## Proteins in abundant-protein-depleted blood plasma from people with radiographic axial spondyloarthritis, before adalimumab, in later responders

Blood was taken from adults with radiographic axial spondyloarthritis just before they started adalimumab, an antibody that neutralizes the inflammatory cytokine TNF. These patients later met response criteria at week 14. Before analysis, an affinity cartridge removed six very abundant blood proteins (albumin, IgG, IgA, transferrin, haptoglobin and alpha-1-antitrypsin) so that less abundant ones could be seen.

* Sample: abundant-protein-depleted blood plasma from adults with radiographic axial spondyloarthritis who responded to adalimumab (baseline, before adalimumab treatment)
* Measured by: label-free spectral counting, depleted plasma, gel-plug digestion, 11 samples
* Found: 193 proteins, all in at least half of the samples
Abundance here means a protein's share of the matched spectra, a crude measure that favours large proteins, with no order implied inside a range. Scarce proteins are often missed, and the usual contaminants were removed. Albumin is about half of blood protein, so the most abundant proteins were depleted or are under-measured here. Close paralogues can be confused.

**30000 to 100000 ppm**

* A2M
* APOB
* C3
* C4A
* CFH
* CP
* GC
* HPX

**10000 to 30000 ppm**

* AFM
* APOA1
* APOH
* C5
* C9
* CFB
* FN1
* ITIH1
* ITIH2
* ITIH4
* KNG1
* PLG
* SERPINA3
* SERPINC1
* SERPIND1
* SERPING1

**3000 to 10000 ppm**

* A1BG
* AGT
* AMBP
* APOA4
* APOE
* AZGP1
* C1R
* C1S
* C2
* C4BPA
* C6
* C7
* C8A
* C8B
* CFI
* CLU
* F12
* F13B
* F2
* GSN
* HP
* HRG
* ITIH3
* KLKB1
* LRG1
* ORM1
* PZP
* RBP4
* SERPINF2
* TF
* THBS1
* TTR
* VTN

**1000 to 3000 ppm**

* ACTB
* AHSG
* APCS
* APOA2
* APOD
* ATRN
* C1QB
* C1QC
* C4B
* CFHR1
* CPB2
* CPN1
* CPN2
* CRP
* F5
* F9
* FBLN1
* FCN3
* GPLD1
* HABP2
* IGFALS
* IGHG3
* IGHM
* LGALS3BP
* LPA
* LUM
* ORM2
* PGLYRP2
* PON1
* PROS1
* SERPINA10
* SERPINA4
* SERPINA7
* SERPINF1
* VWF

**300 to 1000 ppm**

* ADIPOQ
* ALB
* APOC3
* APOL1
* APOM
* BCHE
* BTD
* C1QA
* C1RL
* C8G
* CD14
* CD5L
* CFHR5
* CFP
* CLEC3B
* CNDP1
* COMP
* CRTAC1
* DBH
* ECM1
* F10
* F11
* FCGBP
* FETUB
* FGA
* GP1BA
* GPX3
* HGFAC
* LBP
* LCAT
* LTF
* MASP1
* MST1
* PCYOX1
* PF4
* PON3
* PPBP
* PRG4
* QSOX1
* SAA1
* SAA4
* SELENOP
* SERPINA5
* SERPINA6
* SHBG
* SPARC
* TGFBI

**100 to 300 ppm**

* AHCTF1
* ANPEP
* APMAP
* APOC1
* APOC2
* CAT
* CFHR2
* CHL1
* CRISP3
* DSP
* EFEMP1
* FGG
* GGH
* GP5
* HBB
* HPR
* HSPA5
* HSPG2
* IGFBP3
* IGHA1
* IGLC2
* JUP
* LYVE1
* LYZ
* MAN1A1
* MASP2
* MBL2
* PEPD
* PI16
* PLTP
* PROC
* PROZ
* RARRES2
* VASN

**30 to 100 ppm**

* ALDOA
* APOC4
* CD44
* CETP
* CFD
* EZR
* F7
* H2AC4
* H6PD
* HBA1
* LCP1
* MINPP1
* MMP9
* PCLO
* PCOLCE
* PCSK9
* PDZD7
* S100A8
* TTN
* VNN1

Complement components (C4A, C3, factor H and C5), hemopexin, ceruloplasmin, apolipoprotein B-100 and the inter-alpha-trypsin inhibitor heavy chains lead the list, as expected for plasma once the dominant proteins are removed. Values are each protein's share of all spectra counted in the sample, not absolute amounts. Albumin and serotransferrin rank low only because the depletion column takes them out. Their residual levels say nothing about their true concentration in blood.